# PPFIBP1 (PPFIA binding protein 1), Sus scrofa

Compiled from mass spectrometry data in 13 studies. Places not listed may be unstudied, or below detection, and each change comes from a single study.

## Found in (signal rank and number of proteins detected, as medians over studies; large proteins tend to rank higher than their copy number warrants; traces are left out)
• anterior pituitary cells	#960 of 6400 (1 study)
• endometrium	#870 of 5100 (1 study)
• artery	#690 of 2100 (1 study)
• liver	#1800 of 5600 (1 study)
• right ventricle	#1900 of 5000 (1 study)
• left ventricle	#2100 of 5000 (1 study)
• lung	#2500 of 6100 (1 study)
• lung lower lobe	#1900 of 3200 (1 study)
• right atrium	#2500 of 5200 (1 study)
• lung upper lobe	#1900 of 2900 (1 study)
• kidney	#2100 of 3300 (1 study)
• left atrium	#2700 of 5200 (1 study)
• pancreatic ductal organoids	#3400 of 8300 (1 study)
• longissimus dorsi muscle	#2900 of 5100 (1 study)
• pancreas	#3500 of 6500 (2 studies, 2500 to 4500)
• lung	#3200 of 4600 (1 study)

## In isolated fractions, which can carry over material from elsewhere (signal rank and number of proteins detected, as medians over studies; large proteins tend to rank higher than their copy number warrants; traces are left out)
• artery, decellularized extracellular matrix	#480 of 2400 (1 study)

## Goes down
• 6 months vs 0 months old, large-body Lijiang pigs — longissimus dorsi muscle of large-body Lijiang pigs — 1.6× (n=3)
• 6 months vs 0 months old, small-body Lijiang pigs — longissimus dorsi muscle of small-body Lijiang pigs — 1.5× (n=3)